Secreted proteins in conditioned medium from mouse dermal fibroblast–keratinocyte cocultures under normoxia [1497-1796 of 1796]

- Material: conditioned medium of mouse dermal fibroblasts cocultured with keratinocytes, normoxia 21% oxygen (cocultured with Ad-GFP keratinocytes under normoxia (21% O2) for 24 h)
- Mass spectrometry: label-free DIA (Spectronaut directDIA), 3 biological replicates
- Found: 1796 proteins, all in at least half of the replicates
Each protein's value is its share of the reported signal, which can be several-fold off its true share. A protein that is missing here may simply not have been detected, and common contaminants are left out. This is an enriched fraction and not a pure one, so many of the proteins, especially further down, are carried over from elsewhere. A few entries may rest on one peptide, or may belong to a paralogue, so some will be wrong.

Enoyl-CoA delta isomerase 1, mitochondrial (Eci1): 25 ppm; Glutathione S-transferase Mu 5 (Gstm5): 25 ppm; Sphingomyelin phosphodiesterase (Smpd1): 25 ppm; Dipeptidyl peptidase 1 (Ctsc): 25 ppm; Dolichyl-diphosphooligosaccharide--protein glycosyltransferase subunit 2 (Rpn2): 25 ppm; Ephrin-B1 (Efnb1): 24 ppm; Dyslexia-associated protein KIAA0319-like protein (Kiaa0319l): 24 ppm; Tumor protein D54 (Tpd52l2): 24 ppm; Lipopolysaccharide-binding protein (Lbp): 24 ppm; YTH domain-containing family protein 3 (Ythdf3): 24 ppm; Complement component receptor 1-like protein (Cr1l): 24 ppm; Dipeptidyl peptidase 2 (Dpp7): 24 ppm; Argininosuccinate lyase (Asl): 24 ppm; Large ribosomal subunit protein eL31 (Rpl31): 24 ppm; Acylphosphatase-1 (Acyp1): 24 ppm; Ubiquitin recognition factor in ER-associated degradation protein 1 (Ufd1): 24 ppm; Ephrin type-B receptor 4 (Ephb4): 24 ppm; Phenylalanine--tRNA ligase alpha subunit (Farsa): 23 ppm; ADP-ribosylation factor 6 (Arf6): 23 ppm; Matrin-3 (Matr3): 23 ppm; Elongin-C (Eloc): 23 ppm; Glutamate--cysteine ligase catalytic subunit (Gclc): 23 ppm; Echinoderm microtubule-associated protein-like 2 (Eml2): 23 ppm; Omega-amidase NIT2 (Nit2): 23 ppm; Methylosome protein WDR77 (Wdr77): 23 ppm; 5'(3')-deoxyribonucleotidase, cytosolic type (Nt5c): 23 ppm; CAP-Gly domain-containing linker protein 1 (Clip1): 23 ppm.
ATP-dependent RNA helicase DDX3X (Ddx3x): 23 ppm; Musculoskeletal embryonic nuclear protein 1 (Mustn1): 23 ppm; DnaJ homolog subfamily C member 8 (Dnajc8): 23 ppm; Dynein light chain roadblock-type 1 (Dynlrb1): 23 ppm; Dynactin subunit 6 (Dctn6): 22 ppm; Aminoacyl tRNA synthase complex-interacting multifunctional protein 2 (Aimp2): 22 ppm; Testin (Tes): 22 ppm; Glycolipid transfer protein (Gltp): 22 ppm; ADP-ribosylation factor-like protein 6-interacting protein 1 (Arl6ip1): 22 ppm; 116 kDa U5 small nuclear ribonucleoprotein component (Eftud2): 22 ppm; Phospholipase B-like 1 (Plbd1): 22 ppm; Oxygen-dependent coproporphyrinogen-III oxidase, mitochondrial (Cpox): 22 ppm; Serine/threonine-protein phosphatase 5 (Ppp5c): 22 ppm; Inactive carboxypeptidase-like protein X2 (Cpxm2): 22 ppm; Programmed cell death protein 6 (Pdcd6): 21 ppm; Proteasome activator complex subunit 3 (Psme3): 21 ppm; Protein phosphatase methylesterase 1 (Ppme1): 21 ppm; Ubiquitin-associated protein 2-like (Ubap2l): 21 ppm; Interleukin-1 receptor antagonist protein (Il1rn): 21 ppm; N-acetylglucosamine-1-phosphotransferase subunit gamma (Gnptg): 21 ppm; Phostensin (Ppp1r18): 21 ppm; Vacuolar protein sorting-associated protein VTA1 homolog (Vta1): 21 ppm; Amyloid beta A4 precursor protein-binding family B member 1-interacting protein (Apbb1ip): 21 ppm; Toll-interacting protein (Tollip): 21 ppm; Tumor-associated calcium signal transducer 2 (Tacstd2): 21 ppm; Complement component 1 Q subcomponent-binding protein, mitochondrial (C1qbp): 21 ppm; Ester hydrolase C11orf54 homolog (Q91V76): 21 ppm.
Endoplasmic reticulum protein SC65 (P3h4): 21 ppm; Papilin (Papln): 21 ppm; High mobility group protein HMGI-C (Hmga2): 21 ppm; Charged multivesicular body protein 2a (Chmp2a): 21 ppm; FACT complex subunit SSRP1 (Ssrp1): 21 ppm; Cytokine receptor common subunit gamma (Il2rg): 20 ppm; Aldehyde dehydrogenase, dimeric NADP-preferring (Aldh3a1): 20 ppm; 182 kDa tankyrase-1-binding protein (Tnks1bp1): 20 ppm; Actin-related protein 2/3 complex subunit 1A (Arpc1a): 20 ppm; Neural cell adhesion molecule L1 (L1cam): 20 ppm; Semaphorin-5A (Sema5a): 20 ppm; Epithelial cell adhesion molecule (Epcam): 20 ppm; RNA transcription, translation and transport factor protein (RTRAF): 20 ppm; Ubiquitin-like protein ISG15 (Isg15): 20 ppm; Vascular endothelial growth factor C (Vegfc): 20 ppm; Golgi integral membrane protein 4 (Golim4): 20 ppm; Catenin delta-1 (Ctnnd1): 20 ppm; Methionine aminopeptidase 1 (Metap1): 20 ppm; GrpE protein homolog 1, mitochondrial (Grpel1): 20 ppm; Neurogenic locus notch homolog protein 2 (Notch2): 20 ppm; Nuclear receptor-binding protein (Nrbp1): 20 ppm; Sorbin and SH3 domain-containing protein 1 (Sorbs1): 19 ppm; Nuclear ubiquitous casein and cyclin-dependent kinase substrate 1 (Nucks1): 19 ppm; Protein phosphatase 1G (Ppm1g): 19 ppm; Ubiquitin-like modifier-activating enzyme 5 (Uba5): 19 ppm; DnaJ homolog subfamily A member 1 (Dnaja1): 19 ppm; Transmembrane protein 132A (Tmem132a): 19 ppm.
Calcium/calmodulin-dependent protein kinase type II subunit delta (Camk2d): 19 ppm; Bisphosphoglycerate mutase (Bpgm): 19 ppm; COP9 signalosome complex subunit 7a (Cops7a): 19 ppm; Presequence protease, mitochondrial (Pitrm1): 19 ppm; V-type proton ATPase subunit G 1 (Atp6v1g1): 19 ppm; Interleukin enhancer-binding factor 2 (Ilf2): 19 ppm; BRISC and BRCA1-A complex member 1 (Babam1): 19 ppm; U6 snRNA-associated Sm-like protein LSm2 (Lsm2): 19 ppm; Xanthine dehydrogenase/oxidase (Xdh): 19 ppm; ATP-dependent 6-phosphofructokinase, platelet type (Pfkp): 19 ppm; Ribonucleoside-diphosphate reductase large subunit (Rrm1): 19 ppm; RNA-binding motif, single-stranded-interacting protein 3 (Rbms3/Rbms1): 19 ppm; Mitogen-activated protein kinase 14 (Mapk14): 19 ppm; Eukaryotic translation initiation factor 1A (Eif1a/Eif1ax): 18 ppm; Scaffold attachment factor B1 (Safb): 18 ppm; Growth arrest-specific protein 1 (Gas1): 18 ppm; Glypican-6 (Gpc6): 18 ppm; Acetyl-CoA acetyltransferase, mitochondrial (Acat1): 18 ppm; Cation-independent mannose-6-phosphate receptor (Igf2r): 18 ppm; C-C motif chemokine 6 (Ccl6): 18 ppm; Myosin light chain kinase, smooth muscle (Mylk): 18 ppm; Proprotein convertase subtilisin/kexin type 5 (Pcsk5): 18 ppm; Nucleolar and coiled-body phosphoprotein 1 (Nolc1): 18 ppm; Splicing factor 3B subunit 4 (Sf3b4): 18 ppm; MLV-related proviral Env polyprotein (P10404): 18 ppm; Ras-related protein Rab-10 (Rab10): 18 ppm; Multifunctional protein CAD (Cad): 18 ppm.
Glycine cleavage system H protein, mitochondrial (Gcsh): 17 ppm; TIP41-like protein (Tiprl): 17 ppm; CYFIP-related Rac1 interactor B (Cyrib): 17 ppm; Annexin A7 (Anxa7): 17 ppm; RNA-binding protein Raly (Raly): 17 ppm; Methylthioribulose-1-phosphate dehydratase (Apip): 17 ppm; RNA cytosine C(5)-methyltransferase NSUN2 (Nsun2): 17 ppm; Vesicle-fusing ATPase (Nsf): 17 ppm; Ubiquitin carboxyl-terminal hydrolase 9X (Usp9x): 17 ppm; CXXC motif containing zinc binding protein (Czib): 17 ppm; ATP synthase peripheral stalk subunit OSCP, mitochondrial (Atp5po): 17 ppm; Actin-histidine N-methyltransferase (Setd3): 17 ppm; Sorting nexin-4 (Snx4): 16 ppm; Tubulin--tyrosine ligase-like protein 12 (Ttll12): 16 ppm; Complement C1q tumor necrosis factor-related protein 6 (C1qtnf6): 16 ppm; Protein O-glucosyltransferase 2 (Poglut2): 16 ppm; Leucine-rich repeat flightless-interacting protein 1 (Lrrfip1): 16 ppm; Protein OS-9 (Os9): 16 ppm; ADP-ribose pyrophosphatase, mitochondrial (Nudt9): 16 ppm; Protein NipSnap homolog 3B (Nipsnap3b): 16 ppm; Golgin subfamily A member 2 (Golga2): 16 ppm; Rho-associated protein kinase 2 (Rock2): 16 ppm; Phospholipid phosphatase 3 (Plpp3): 16 ppm; Ras-related protein R-Ras (Rras): 16 ppm; Secernin-1 (Scrn1): 16 ppm; Glycosylated lysosomal membrane protein (Glmp): 16 ppm; DCN1-like protein 1 (Dcun1d1): 16 ppm.
Ephrin type-B receptor 3 (Ephb3): 16 ppm; Ubiquitin-conjugating enzyme E2 H (Ube2h): 16 ppm; Treacle protein (Tcof1): 15 ppm; Mannose-1-phosphate guanylyltransferase regulatory subunit alpha (Gmppa): 15 ppm; BTB/POZ domain-containing protein KCTD12 (Kctd12): 15 ppm; Caveolin-1 (Cav1): 15 ppm; Sec1 family domain-containing protein 1 (Scfd1): 15 ppm; Ribose-phosphate pyrophosphokinase 1 (Prps1): 15 ppm; Tyrosine-protein phosphatase non-receptor type 23 (Ptpn23): 15 ppm; Large ribosomal subunit protein uL6 (Rpl9): 15 ppm; Transferrin receptor protein 1 (Tfrc): 15 ppm; Eukaryotic translation initiation factor 4 gamma 2 (Eif4g2): 15 ppm; Ras-related protein Rab-21 (Rab21): 15 ppm; Long-chain specific acyl-CoA dehydrogenase, mitochondrial (Acadl): 15 ppm; Lupus La protein homolog (Ssb): 15 ppm; Glucoside xylosyltransferase 1 (Gxylt1): 14 ppm; Non-histone chromosomal protein HMG-17 (Hmgn2): 14 ppm; Charged multivesicular body protein 1a (Chmp1a): 14 ppm; Transcriptional coactivator YAP1 (Yap1): 14 ppm; Neurogenic locus notch homolog protein 1 (Notch1): 14 ppm; Heme oxygenase 1 (Hmox1): 14 ppm; Serine hydrolase BPHL (Bphl): 14 ppm; Receptor expression-enhancing protein 5 (Reep5): 14 ppm; Protein O-glucosyltransferase 3 (Poglut3): 14 ppm; AP2-associated protein kinase 1 (Aak1): 14 ppm; DBH-like monooxygenase protein 1 (Moxd1): 14 ppm; Nuclear mitotic apparatus protein 1 (Numa1): 14 ppm.
Regulator of nonsense transcripts 1 (Upf1): 14 ppm; Protein POF1B (Pof1b): 13 ppm; Kinectin (Ktn1): 13 ppm; HHIP-like protein 1 (Hhipl1): 13 ppm; Semaphorin-3A (Sema3a/Sema3b): 13 ppm; Protein bicaudal D homolog 2 (Bicd2): 13 ppm; DNA replication licensing factor MCM2 (Mcm2): 13 ppm; Small ribosomal subunit protein eS24 (Rps24): 13 ppm; Prolyl 3-hydroxylase 3 (P3h3): 13 ppm; Chitinase domain-containing protein 1 (Chid1): 13 ppm; Apoptotic chromatin condensation inducer in the nucleus (Acin1): 13 ppm; Ubiquilin-1 (Ubqln1): 13 ppm; Cyclin-dependent kinase 1 (Cdk1/Cdk2/Cdk3): 13 ppm; Extracellular serine/threonine protein kinase FAM20C (Fam20c/Fam20a): 13 ppm; 5'-3' exoribonuclease 2 (Xrn2): 12 ppm; WD40 repeat-containing protein SMU1 (Smu1): 12 ppm; Matrix metalloproteinase-23 (Mmp23): 12 ppm; Protein S100-A16 (S100a16): 12 ppm; Acidic leucine-rich nuclear phosphoprotein 32 family member E (Anp32e): 12 ppm; Programmed cell death protein 10 (Pdcd10): 12 ppm; E3 ubiquitin-protein ligase ARIH1 (Arih1): 12 ppm; Histone-arginine methyltransferase CARM1 (Carm1): 12 ppm; StAR-related lipid transfer protein 5 (Stard5): 12 ppm; Cullin-1 (Cul1): 12 ppm; Casein kinase II subunit alpha (Csnk2a1): 12 ppm; Disintegrin and metalloproteinase domain-containing protein 23 (Adam23): 12 ppm; SEC23-interacting protein (Sec23ip): 12 ppm.
Integrin beta-4 (Itgb4): 12 ppm; DCC-interacting protein 13-alpha (Appl1): 12 ppm; Trophoblast glycoprotein (Tpbg): 11 ppm; Microtubule-associated protein 1S (Map1s): 11 ppm; Collectin-12 (Colec12): 11 ppm; Mitochondrial fission 1 protein (Fis1): 11 ppm; RWD domain-containing protein 1 (Rwdd1): 11 ppm; Ubiquitin-associated protein 2 (Ubap2): 11 ppm; A-kinase anchor protein 12 (Akap12): 11 ppm; Probable ATP-dependent RNA helicase DDX46 (Ddx46): 11 ppm; Semaphorin-3F (Sema3f): 11 ppm; Myc box-dependent-interacting protein 1 (Bin1): 11 ppm; Alpha-crystallin B chain (Cryab): 11 ppm; Dolichyl-diphosphooligosaccharide--protein glycosyltransferase subunit STT3A (Stt3a): 11 ppm; Heterogeneous nuclear ribonucleoprotein U-like protein 2 (Hnrnpul2): 10 ppm; Granzyme C (Gzmc): 10 ppm; Lysosomal acid phosphatase (Acp2): 10 ppm; Protein FAM107B (Fam107b): 10 ppm; ADAMTS-like protein 4 (Adamtsl4): 10 ppm; Splicing factor 3A subunit 2 (Sf3a2): 10 ppm; ATP-dependent RNA helicase DDX19A (Ddx19a/Ddx25): 9.9 ppm; THUMP domain-containing protein 1 (Thumpd1): 9.8 ppm; Heat shock protein beta-8 (Hspb8): 9.6 ppm; Alcohol dehydrogenase 1 (Adh1): 9.6 ppm; Ragulator complex protein LAMTOR3 (Lamtor3): 9.4 ppm; U5 small nuclear ribonucleoprotein 200 kDa helicase (Snrnp200): 9.4 ppm; E3 ubiquitin-protein ligase HECTD1 (Hectd1): 9.3 ppm.
Sortilin-related receptor (Sorl1): 9.3 ppm; Methionine--tRNA ligase, cytoplasmic (Mars1): 9.2 ppm; Integrin alpha-1 (Itga1): 9.1 ppm; Eukaryotic translation elongation factor 1 epsilon-1 (Eef1e1): 9.1 ppm; Ubiquitin-like modifier-activating enzyme 6 (Uba6): 9.1 ppm; N-acetyllactosaminide alpha-1,3-galactosyltransferase (Ggta1): 9 ppm; ATP-dependent 6-phosphofructokinase, liver type (Pfkl): 9 ppm; Tyrosine-protein phosphatase non-receptor type substrate 1 (Sirpa): 9 ppm; Heterogeneous nuclear ribonucleoprotein D-like (Hnrnpdl): 9 ppm; Tetraspanin-9 (Tspan9): 8.9 ppm; Splicing factor U2AF 35 kDa subunit (U2af1): 8.7 ppm; Protein Noxp20 (Fam114a1): 8.6 ppm; Nucleoredoxin (Nxn): 8.6 ppm; Leukocyte surface antigen CD47 (Cd47): 8.5 ppm; Endothelin-2 (Edn2): 8.5 ppm; Mitogen-activated protein kinase 10 (Mapk10/Mapk9): 8.4 ppm; Probable E3 ubiquitin-protein ligase IRF2BPL (Irf2bpl): 8.4 ppm; Ubiquitin-protein ligase E3A (Ube3a): 8.3 ppm; Integral membrane protein 2B (Itm2b): 8.3 ppm; Chromodomain-helicase-DNA-binding protein 5 (Chd5/Chd4): 8.2 ppm; Endothelin-converting enzyme 1 (Ece1): 7.8 ppm; Signal transducer and activator of transcription 3 (Stat3): 7.8 ppm; Fibroblast growth factor 7 (Fgf7): 7.7 ppm; Histone H2A.Z (H2az1/H2az2): 7.7 ppm; Ephrin type-B receptor 2 (Ephb2): 7.6 ppm; Translation initiation factor eIF2B subunit epsilon (Eif2b5): 7.5 ppm; Rabankyrin-5 (Ankfy1): 7.3 ppm.
Large proline-rich protein BAG6 (Bag6): 7.3 ppm; DnaJ homolog subfamily B member 4 (Dnajb4): 7.2 ppm; Dynein light chain Tctex-type 1 (Dynlt1): 7.1 ppm; DNA replication licensing factor MCM7 (Mcm7): 7.1 ppm; DNA-directed RNA polymerases I, II, and III subunit RPABC3 (Polr2h): 7.1 ppm; La-related protein 1 (Larp1): 6.9 ppm; Ran-binding protein 3 (Ranbp3): 6.9 ppm; Membrane-bound transcription factor site-1 protease (Mbtps1): 6.9 ppm; Ubiquitin carboxyl-terminal hydrolase 39 (Usp39): 6.9 ppm; Hsp70-binding protein 1 (Hspbp1): 6.9 ppm; Signal recognition particle subunit SRP68 (Srp68): 6.8 ppm; Carbonyl reductase [NADPH] 1 (Cbr1): 6.7 ppm; Liprin-beta-1 (Ppfibp1): 6.7 ppm; ATP-binding cassette sub-family E member 1 (Abce1): 6.4 ppm; Switch-associated protein 70 (Swap70): 6.3 ppm; Cytoplasmic aconitate hydratase (Aco1): 6.3 ppm; FACT complex subunit SPT16 (Supt16h): 6.1 ppm; Ubiquitin carboxyl-terminal hydrolase 47 (Usp47): 5.9 ppm; Wnt inhibitory factor 1 (Wif1): 5.9 ppm; Developmentally-regulated GTP-binding protein 1 (Drg1): 5.8 ppm; Cullin-2 (Cul2): 5.8 ppm; Semaphorin-3E (Sema3e): 5.4 ppm; Zinc finger Ran-binding domain-containing protein 2 (Zranb2): 5.3 ppm; Ladinin-1 (Lad1): 5.3 ppm; Steroid receptor RNA activator 1 (Sra1): 5.3 ppm; CCR4-NOT transcription complex subunit 3 (Cnot3): 5.2 ppm; Integrin beta-5 (Itgb5): 5.1 ppm.
Immunity-related GTPase family Q protein (Irgq): 5.1 ppm; Translation initiation factor eIF2B subunit beta (Eif2b2): 5 ppm; V-type proton ATPase subunit S1 (Atp6ap1): 4.9 ppm; Pre-mRNA-processing-splicing factor 8 (Prpf8): 4.9 ppm; Importin-4 (Ipo4): 4.8 ppm; Metastasis-associated protein MTA1 (Mta1/Mta3/Mta2): 4.6 ppm; Immunoglobulin-binding protein 1 (Igbp1/Igbp1b): 4.6 ppm; Guanine nucleotide-binding protein subunit alpha-13 (Gna13): 4.5 ppm; Aspartyl/asparaginyl beta-hydroxylase (Asph): 4.4 ppm; Importin subunit alpha-3 (Kpna4): 4.4 ppm; Splicing regulatory glutamine/lysine-rich protein 1 (Srek1): 4.3 ppm; Sulfhydryl oxidase 2 (Qsox2): 4.3 ppm; Transcription elongation regulator 1 (Tcerg1): 4.2 ppm; Lysophosphatidic acid receptor 1 (Lpar1): 4.2 ppm; WASH complex subunit 5 (Washc5): 3.8 ppm; Vacuolar protein-sorting-associated protein 25 (Vps25): 3.8 ppm; Beta-catenin-like protein 1 (Ctnnbl1): 3.8 ppm; Netrin-4 (Ntn4): 3.6 ppm; BRISC complex subunit Abraxas 2 (Abraxas2): 3.5 ppm; Malignant T-cell-amplified sequence 1 (Mcts1): 3.2 ppm; Sorting nexin-18 (Snx18): 3.1 ppm; Ubiquitin conjugation factor E4 B (Ube4b): 3.1 ppm; AMP deaminase 3 (Ampd3): 3 ppm; Histone H2A type 2-C (H2ac20/Hist2h2aa1): 3 ppm; WASH complex subunit 4 (Washc4): 2.5 ppm; Proenkephalin-A (Penk): 2.2 ppm; RAC-alpha serine/threonine-protein kinase (Akt1): 2.1 ppm.
CDKN2A-interacting protein (Cdkn2aip): 1.6 ppm; Quinone oxidoreductase-like protein 1 (Cryzl1): 0.97 ppm; Nuclear protein 1 (Nupr1): 0.8 ppm.